**BCAN (Brevican core protein) in Macaca mulatta**

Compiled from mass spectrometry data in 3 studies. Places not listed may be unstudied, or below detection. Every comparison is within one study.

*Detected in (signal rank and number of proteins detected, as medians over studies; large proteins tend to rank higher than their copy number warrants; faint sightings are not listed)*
- hippocampus	rank 81 of 5800 (1 study)
- hypothalamus	rank 140 of 6100 (1 study)
- supramarginal gyrus	rank 170 of 6200 (1 study)
- superior temporal gyrus	rank 180 of 6000 (1 study)
- frontal pole	rank 200 of 6000 (1 study)
- cerebrospinal fluid	rank 87 of 750 (1 study)
- entorhinal cortex	rank 350 of 1300 (1 study)
- dorsolateral prefrontal cortex	rank 340 of 1100 (1 study)
- primary visual cortex	rank 430 of 1200 (1 study)